== BCLAF1 – Bcl-2-associated transcription factor 1, Homo sapiens (entries 1 to 291 of 1167) ==

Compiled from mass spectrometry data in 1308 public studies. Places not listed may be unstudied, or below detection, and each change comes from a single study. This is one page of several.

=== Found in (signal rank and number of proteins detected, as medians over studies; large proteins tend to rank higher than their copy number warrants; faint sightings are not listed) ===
* iPSC-derived retinal pigment epithelium: rank 40 of 7600 (1 study)
* OV231 cells: rank 180 of 7200 (1 study)
* HLE-B3 cells: rank 150 of 4600 (1 study)
* KM12L4a cells: rank 190 of 5600 (1 study)
* 293T cells (Homo sapiens with Severe acute respiratory syndrome coronavirus 2): rank 230 of 7600 (1 study)
* GSC456 glioblastoma stem cells: rank 240 of 7000 (1 study)
* embryoid bodies: rank 250 of 7200 (1 study)
* astrocytes (Homo sapiens with Human immunodeficiency virus 1 with Severe acute respiratory syndrome coronavirus 2): rank 220 of 5600 (1 study)
* pericytes (Homo sapiens with Severe acute respiratory syndrome coronavirus 2): rank 240 of 6500 (1 study)
* PEO1 cells: rank 240 of 6300 (1 study)
* Merkel cell carcinoma xenograft tumor (Homo sapiens with Mus musculus): rank 320 of 11000 (1 study)
* MDA-MB-435 cells: rank 160 of 2000 (1 study)
* SNU-C5 cells (Homo sapiens with Escherichia coli): rank 330 of 9100 (1 study)
* astrocytes (Homo sapiens with Severe acute respiratory syndrome coronavirus 2): rank 260 of 5600 (1 study)
* iPSC-derived neural cells: rank 320 of 8300 (1 study)
* pericytes (Homo sapiens with Human immunodeficiency virus 1 with Severe acute respiratory syndrome coronavirus 2): rank 290 of 6500 (1 study)
* 1BR3-hTERT cells: rank 310 of 7400 (1 study)
* medulloblastoma tumor: rank 340 of 8300 (1 study)
* 293T cells: rank 280 of 5400 (2 studies, 240 to 320)
* HEK293T cells (Homo sapiens with Severe acute respiratory syndrome coronavirus 2): rank 280 of 5200 (1 study)
* SNU-C5 cells: rank 350 of 8000 (1 study)
* Huh7 cells (Homo sapiens with MERS coronavirus): rank 330 of 6900 (1 study)
* DKFZ-BT40 cells: rank 300 of 5600 (1 study)
* HK-2 cells (Homo sapiens with Severe acute respiratory syndrome coronavirus 2): rank 270 of 4300 (1 study)
* Huh7 cells (Homo sapiens with SARS coronavirus): rank 340 of 6500 (1 study)
* T-ALL cells: rank 310 of 4800 (2 studies, 150 to 460)
* Huh7 cells (Homo sapiens with Severe acute respiratory syndrome coronavirus 2): rank 340 of 5900 (2 studies, 320 to 370)
* D283 Med cells: rank 440 of 9600 (1 study)
* MM6 cells: rank 350 of 5900 (1 study)
* KBM-7 cells: rank 400 of 7500 (1 study)
* hESC-derived organoids: rank 390 of 7200 (1 study)
* NALM-6 cells: rank 420 of 8100 (1 study)
* neurons: rank 360 of 5800 (1 study)
* HaCaT cells (Homo sapiens with Human alphaherpesvirus 1): rank 360 of 5800 (1 study)
* T2 cells: rank 330 of 4700 (1 study)
* NBL-S cells: rank 300 of 3900 (1 study)
* iPSC-derived neuronal cells: rank 420 of 7600 (1 study)
* BT-549 cells: rank 370 of 5900 (4 studies, 350 to 1100)
* acute myeloid leukemia cells: rank 320 of 4300 (1 study)
* OCI-AML2 cells: rank 360 of 5200 (2 studies, 320 to 390)
* LS180 cells: rank 520 of 11000 (1 study)
* iPSC-derived cardioids: rank 340 of 4600 (1 study)
* double-positive cells: rank 380 of 5800 (1 study)
* TIG-3 cells: rank 410 of 6700 (1 study)
* ovarian clear cell carcinoma cells: rank 400 of 6100 (1 study)
* 1411H cells: rank 230 of 2100 (1 study)
* MAST109 cells: rank 480 of 8700 (1 study)
* BT-20 cells: rank 460 of 8100 (1 study)
* U1 cells (Homo sapiens with Human immunodeficiency virus 1): rank 420 of 6400 (1 study)
* UT-7 cells: rank 400 of 5900 (1 study)
* ERα-CALUX cells: rank 360 of 4700 (1 study)
* AC16 cells (Homo sapiens with Severe acute respiratory syndrome coronavirus 2): rank 350 of 4400 (1 study)
* T-REx-293 cells: rank 450 of 7100 (2 studies, 430 to 470)
* CD34+ hematopoietic stem/progenitor cells: rank 450 of 7000 (1 study)
* SK-N-SH cells (Homo sapiens with Severe acute respiratory syndrome coronavirus 2): rank 360 of 4600 (1 study)
* stem cell-derived islets: rank 370 of 4700 (1 study)
* SK-N-SH cells: rank 310 of 3300 (1 study)
* A549 cells (Homo sapiens with Human adenovirus C serotype 5): rank 400 of 5600 (1 study)
* LNCaP AI cells: rank 440 of 6700 (1 study)
* NLF cells: rank 320 of 3600 (1 study)
* peripheral blood leukocytes: rank 350 of 4100 (1 study)
* N/TERT-1 keratinocytes: rank 460 of 6900 (1 study)
* embryonic stem cells: rank 470 of 7100 (6 studies, 280 to 1500)
* Ewing sarcoma cells: rank 470 of 7300 (1 study)
* fibroblasts (Homo sapiens with Human betaherpesvirus 5): rank 460 of 6900 (1 study)
* CHME3 cells: rank 340 of 3800 (1 study)
* neural stem cell spheroids: rank 290 of 2600 (1 study)
* SK-MEL-28 cells: rank 470 of 7000 (2 studies, 450 to 490)
* A673 cells: rank 430 of 5900 (2 studies, 110 to 760)
* Mast97 cells: rank 530 of 8700 (1 study)
* MD55A3 cells: rank 500 of 7700 (1 study)
* SW480 and SW620 cells: rank 350 of 3700 (1 study)
* Hs 578T cells: rank 430 of 5600 (2 studies, 390 to 470)
* urothelial cells: rank 500 of 7500 (1 study)
* pluripotent stem cell-derived neurons: rank 370 of 4100 (1 study)
* NCI-H929 cells: rank 530 of 8500 (1 study)
* proximal tubular epithelial cells: rank 460 of 6400 (1 study)
* neural progenitor cells: rank 440 of 5700 (5 studies, 250 to 1300)
* EOL-1 cells: rank 450 of 5900 (1 study)
* RS4;11 cells: rank 450 of 5800 (1 study)
* HEL92.1.7 cells: rank 450 of 5800 (1 study)
* B-ALL cells: rank 250 of 1800 (1 study)
* LP-1 cells: rank 530 of 8100 (1 study)
* SK-N-SH cells (Homo sapiens with West Nile virus): rank 340 of 3200 (1 study)
* SK-N-SH cells (Homo sapiens with Japanese encephalitis virus): rank 340 of 3200 (1 study)
* H1792 cells: rank 320 of 2900 (1 study)
* HEL cells: rank 440 of 5500 (1 study)
* SNU-423 cells: rank 490 of 6600 (1 study)
* MCF7 and T47D cells: rank 520 of 7400 (1 study)
* OPM-2 cells: rank 550 of 8100 (1 study)
* OCI cells: rank 330 of 2900 (1 study)
* Mono-Mac-6 cells: rank 470 of 6000 (1 study)
* RMG-1 cells: rank 310 of 2500 (1 study)
* A549 cells (Homo sapiens with Simian adenovirus Y25 with Severe acute respiratory syndrome coronavirus 2): rank 490 of 6400 (1 study)
* urothelial cells (Homo sapiens with BK polyomavirus): rank 530 of 7500 (1 study)
* intermediate monocytes: rank 400 of 4100 (1 study)
* iPSC-derived cardiac cells: rank 510 of 6800 (1 study)
* Hep3B2.1-7 cells: rank 500 of 6600 (1 study)
* bladder cancer cell lines: rank 430 of 4900 (1 study)
* DKFZ-BT66 cells: rank 470 of 5700 (1 study)
* lymphoma cell lines: rank 600 of 9100 (1 study)
* IMR-32 cells: rank 350 of 3200 (1 study)
* EBC-1 cells: rank 440 of 5000 (2 studies, 420 to 470)
* Calu-3 cells: rank 540 of 7400 (2 studies, 240 to 840)
* U937 cells: rank 460 of 5400 (6 studies, 320 to 1500)
* SK-MEL-2 cells: rank 510 of 6600 (1 study)
* testis: rank 480 of 5700 (1 study)
* SH-SY5Y cells: rank 540 of 7100 (16 studies, middle half 360 to 620)
* PLB-985 cells: rank 490 of 5900 (1 study)
* neural retina: rank 180 of 810 (1 study)
* cultured cancer cells: rank 580 of 8300 (1 study)
* NCI-H1568 cells: rank 540 of 7200 (1 study)
* renal proximal tubular epithelial cells: rank 560 of 7500 (1 study)
* colon cancer cells: rank 500 of 6100 (1 study)
* CD8+ CAR-T cells: rank 520 of 6400 (1 study)
* LPS141 cells: rank 530 of 6600 (1 study)
* OVCAR-3 cells: rank 560 of 7300 (3 studies, 260 to 830)
* PL-21 cells: rank 500 of 5700 (1 study)
* osteosarcoma cells: rank 550 of 7100 (1 study)
* telencephalic organoids: rank 500 of 5900 (1 study)
* renal proximal tubular epithelial cells (Homo sapiens with BK polyomavirus): rank 570 of 7500 (1 study)
* MOLT-4 cells: rank 490 of 5600 (2 studies, 280 to 710)
* KM12 cells: rank 490 of 5500 (2 studies, 300 to 680)
* medulloblastoma: rank 580 of 7700 (2 studies, 330 to 830)
* skin tumor: rank 540 of 6500 (1 study)
* SF188 cells: rank 350 of 2800 (1 study)
* H9 embryonic stem cells: rank 450 of 4600 (1 study)
* HEK293 cells: rank 500 of 5500 (51 studies, middle half 360 to 680)
* Flp-In T-REx 293 cells: rank 610 of 8300 (1 study)
* NB4 cells: rank 520 of 6000 (1 study)
* pericytes: rank 540 of 6500 (1 study)
* C-28/I2 cells: rank 420 of 3800 (1 study)
* BeWo b30 cells: rank 430 of 4000 (1 study)
* OCI-AML5 cells: rank 530 of 5900 (1 study)
* SW620 cells: rank 490 of 5000 (6 studies, 390 to 1100)
* SK-N-BE(2) cells (Homo sapiens with Human alphaherpesvirus 3): rank 520 of 5600 (1 study)
* Calu-3 cells (Homo sapiens with Severe acute respiratory syndrome coronavirus 2): rank 600 of 7400 (4 studies, 360 to 900)
* HEK293T cells: rank 480 of 4700 (48 studies, middle half 320 to 660)
* LM3 cells: rank 510 of 5300 (1 study)
* HAP1 cells: rank 590 of 7100 (11 studies, middle half 510 to 740)
* Kasumi-1 cells: rank 470 of 4500 (3 studies, 380 to 900)
* ME-1 cells: rank 540 of 5800 (1 study)
* cancer cell lines: rank 590 of 6900 (2 studies, 360 to 820)
* RH36 cells: rank 460 of 4300 (1 study)
* thymus: rank 400 of 3100 (1 study)
* interventricular septum: rank 530 of 5400 (1 study)
* pancreatic neuroendocrine neoplasm: rank 600 of 7000 (1 study)
* SKM-1 cells: rank 550 of 6000 (1 study)
* NT2 cells: rank 560 of 6100 (2 studies, 490 to 630)
* Flp-In 293 cells: rank 630 of 7700 (1 study)
* tumor: rank 570 of 6200 (1 study)
* OCI-AML3 cells: rank 480 of 4300 (3 studies, 380 to 1100)
* JJN-3 cells: rank 670 of 8400 (1 study)
* NCM460 cells: rank 270 of 1300 (1 study)
* SIG-M5 cells: rank 560 of 5800 (1 study)
* PNT1A cells: rank 530 of 5300 (1 study)
* valve interstitial cells: rank 640 of 7600 (1 study)
* KCNR cells: rank 690 of 8700 (1 study)
* iPSC-derived astrocytes (Homo sapiens with JC polyomavirus): rank 640 of 7600 (1 study)
* VCaP cells: rank 580 of 6300 (2 studies, 500 to 670)
* HCCLM3 cells: rank 560 of 5800 (1 study)
* neural stem cells: rank 680 of 8400 (2 studies, 380 to 970)
* KG-1a cells: rank 580 of 6000 (1 study)
* KG-1 cells: rank 580 of 6000 (1 study)
* SEM cells: rank 680 of 8100 (1 study)
* Huh7 cells: rank 630 of 7000 (12 studies, middle half 460 to 930)
* MEG-01 cells: rank 640 of 7300 (2 studies, 460 to 820)
* trophectoderm-like cells: rank 700 of 8600 (1 study)
* 1321N1 cells: rank 780 of 11000 (1 study)
* A549-ACE2 cells (Homo sapiens with Severe acute respiratory syndrome coronavirus 2): rank 570 of 5700 (3 studies, 210 to 770)
* KMS-34 cells: rank 520 of 4700 (1 study)
* A549-ACE2 cells: rank 580 of 5700 (3 studies, 210 to 850)
* ML-2 cells: rank 590 of 5800 (1 study)
* patient-derived glioblastoma cells: rank 500 of 4100 (1 study)
* gastric cancer cell lines: rank 670 of 7500 (1 study)
* GP2d cells: rank 610 of 6200 (1 study)
* SU-DIPGXIII cells: rank 400 of 2600 (1 study)
* OV81.2 cells: rank 670 of 7200 (1 study)
* iPSC-derived podocytes: rank 460 of 3400 (1 study)
* SKOV3-IP1 cells: rank 630 of 6300 (1 study)
* giant cell tumor of bone cells: rank 670 of 7000 (1 study)
* SW480 cells: rank 640 of 6500 (9 studies, middle half 580 to 830)
* urothelial tumoroids: rank 500 of 3800 (1 study)
* SD-1 cells: rank 610 of 5700 (1 study)
* RC-K8 cells: rank 710 of 7800 (1 study)
* KM12C cells: rank 670 of 6800 (1 study)
* THP-1 cells (Homo sapiens with Semliki Forest virus): rank 570 of 4900 (1 study)
* Ewing sarcoma xenograft tumors (Homo sapiens with Mus musculus): rank 610 of 5600 (1 study)
* Huh7 xenograft tumor (Homo sapiens with Mus musculus): rank 540 of 4400 (1 study)
* CD4+CCR6+ T cells: rank 580 of 5000 (1 study)
* spleen: rank 470 of 3200 (1 study)
* glioblastoma stem cells: rank 450 of 2900 (2 studies, 320 to 570)
* MDA-MB-436 cells: rank 330 of 1600 (1 study)
* BPH1 cells: rank 330 of 1600 (1 study)
* low-grade serous ovarian carcinoma cell lines: rank 610 of 5500 (1 study)
* MRC-5 cells (Homo sapiens with Simian adenovirus Y25 with Severe acute respiratory syndrome coronavirus 2): rank 640 of 5900 (1 study)
* HEK293 Flp-In cells: rank 760 of 8400 (1 study)
* mammary xenograft tumor (Homo sapiens with Mus musculus): rank 750 of 8100 (1 study)
* HFFF-TERT fibroblasts (Homo sapiens with Human betaherpesvirus 5): rank 700 of 7000 (2 studies, 520 to 870)
* Caco-2 cells (Homo sapiens with Severe acute respiratory syndrome coronavirus 2): rank 600 of 5100 (4 studies, 370 to 790)
* SW48 cells: rank 490 of 3400 (1 study)
* liver sinusoidal endothelial cells: rank 700 of 6800 (1 study)
* RKO cells: rank 620 of 5200 (9 studies, middle half 440 to 710)
* HMC3 cells: rank 760 of 8100 (2 studies, 590 to 940)
* urothelial tumor cells: rank 530 of 3700 (1 study)
* colorectal cancer organoids: rank 680 of 6200 (3 studies, 440 to 1000)
* nasal epithelium ALI culture: rank 570 of 4300 (1 study)
* SCaBER cells: rank 640 of 5400 (1 study)
* OMM2.3 cells: rank 500 of 3300 (1 study)
* WM-266-4 cells: rank 430 of 2500 (1 study)
* B cells: rank 580 of 4400 (2 studies, 350 to 810)
* KYSE-270 cells: rank 800 of 8300 (1 study)
* brain endothelial cells: rank 820 of 8500 (1 study)
* Expi293F cells: rank 520 of 3400 (1 study)
* iPSC-derived myoblasts: rank 670 of 5700 (1 study)
* kidney endothelial cells: rank 820 of 8500 (1 study)
* MM.1S cells: rank 680 of 5600 (8 studies, middle half 540 to 830)
* kidney tubular epithelial cells: rank 860 of 9200 (1 study)
* RD cells: rank 790 of 7700 (2 studies, 680 to 900)
* WaGa cells (Homo sapiens with Merkel cell polyomavirus): rank 580 of 4200 (1 study)
* KM12SM cells: rank 740 of 6700 (1 study)
* TEX cells: rank 740 of 6800 (1 study)
* nasal epithelium ALI culture (Homo sapiens with Severe acute respiratory syndrome coronavirus 2): rank 600 of 4300 (1 study)
* NB1 cells: rank 830 of 8300 (2 studies, 590 to 1100)
* peripheral blood AML blasts: rank 680 of 5500 (1 study)
* OKF6/TERT1 cells: rank 590 of 4100 (1 study)
* LNCaP-abl cells: rank 400 of 1900 (1 study)
* Ishikawa cells: rank 680 of 5400 (2 studies, 120 to 1200)
* 451Lu cells: rank 580 of 4000 (1 study)
* EGI-1 cells: rank 720 of 5800 (1 study)
* AMO-1 cells: rank 590 of 3900 (2 studies, 450 to 740)
* TT cells: rank 850 of 8100 (1 study)
* hematopoietic stem cells: rank 560 of 3500 (1 study)
* kidney organoids: rank 590 of 3800 (2 studies, 560 to 620)
* metastatic tumor: rank 440 of 2100 (1 study)
* LS174T cells: rank 660 of 4700 (2 studies, 620 to 710)
* CuFi-5 cells: rank 580 of 3700 (1 study)
* hCMEC/D3 cells: rank 710 of 5500 (2 studies, 520 to 900)
* K562 cells: rank 750 of 6000 (22 studies, middle half 560 to 1100)
* MV4-11 cells: rank 770 of 6300 (6 studies, 420 to 1100)
* THP-1 cells: rank 660 of 4600 (18 studies, middle half 430 to 770)
* HCT116 cells: rank 700 of 5100 (34 studies, middle half 520 to 820)
* PSN1 cells: rank 920 of 8900 (1 study)
* OE33 cells: rank 660 of 4600 (2 studies, 630 to 700)
* peripheral blood leukemia cells: rank 740 of 5600 (3 studies, 710 to 780)
* HMy2.C1R cells: rank 870 of 7700 (1 study)
* breast: rank 760 of 5900 (1 study)
* NCI-H2030 cells: rank 740 of 5600 (2 studies, 560 to 930)
* lung endothelial cells: rank 910 of 8500 (1 study)
* MO3.13 cells: rank 410 of 1700 (3 studies, 390 to 660)
* ARPE-19 cells: rank 810 of 6600 (2 studies, 660 to 960)
* DLD-1 cells: rank 620 of 3800 (9 studies, middle half 590 to 710)
* VL-17A cells: rank 790 of 6100 (1 study)
* P12-ICHIKAWA cells: rank 580 of 3300 (1 study)
* memory T cells: rank 760 of 5500 (1 study)
* H1688 cells: rank 470 of 2200 (1 study)
* cardiac endothelial cells: rank 940 of 8400 (1 study)
* BE(2)-C cells: rank 760 of 5400 (2 studies, 720 to 800)
* CD4+ T cells: rank 740 of 5200 (4 studies, 350 to 1200)
* SK-OV-3 cells: rank 640 of 3900 (5 studies, 540 to 1800)
* OVCAR-8 cells: rank 800 of 6000 (3 studies, 390 to 1400)
* CD4+ CAR-T cells: rank 740 of 5100 (1 study)
* HepG2 cells: rank 800 of 6000 (20 studies, middle half 650 to 1200)
* coronary artery endothelial cells: rank 710 of 4700 (3 studies, 690 to 1200)
* H441 cells: rank 900 of 7600 (3 studies, 370 to 1200)
* MRC-5 cells: rank 710 of 4700 (2 studies, 640 to 780)
* HPNE cells: rank 730 of 4900 (1 study)
* A549 cells: rank 820 of 6200 (32 studies, middle half 560 to 1200)
* epithelial cells: rank 560 of 2900 (1 study)
* MIA PaCa-2 cells: rank 750 of 5200 (12 studies, middle half 620 to 980)
* HT-29 cells: rank 880 of 7100 (6 studies, 370 to 1100)
* Jurkat cells: rank 790 of 5600 (19 studies, middle half 570 to 930)
* LUHMES cells: rank 720 of 4700 (2 studies, 400 to 1000)
* HSMM-C3 cells: rank 680 of 4100 (1 study)
* naive pluripotent stem cells: rank 690 of 4300 (1 study)
* hepatic stellate cells: rank 850 of 6400 (1 study)
* A431 cells: rank 940 of 8000 (2 studies, 580 to 1300)
* fibroblasts (Homo sapiens with Murine respirovirus): rank 900 of 7300 (1 study)
* KARPAS-45 cells: rank 610 of 3400 (1 study)
* A549-hACE2 cells (Homo sapiens with Severe acute respiratory syndrome coronavirus 2): rank 870 of 6700 (1 study)
* liver endothelial cells: rank 980 of 8400 (1 study)
* endothelial cells: rank 700 of 4300 (1 study)
* SaOS-2 cells: rank 890 of 7000 (1 study)
* ACH-3P cells: rank 540 of 2600 (1 study)
* neuroblastoma cells: rank 550 of 2700 (2 studies, 510 to 600)
* A549-ACE2 cells (Homo sapiens with Severe acute respiratory syndrome-related coronavirus): rank 810 of 5700 (1 study)
* MDA-MB-468 cells: rank 800 of 5600 (5 studies, 550 to 1300)
* T24 cells: rank 820 of 5700 (3 studies, 780 to 1200)
* A549-hACE2 cells: rank 880 of 6700 (1 study)
* OECM-1 cells: rank 880 of 6700 (1 study)
* articular chondrocytes: rank 920 of 7200 (1 study)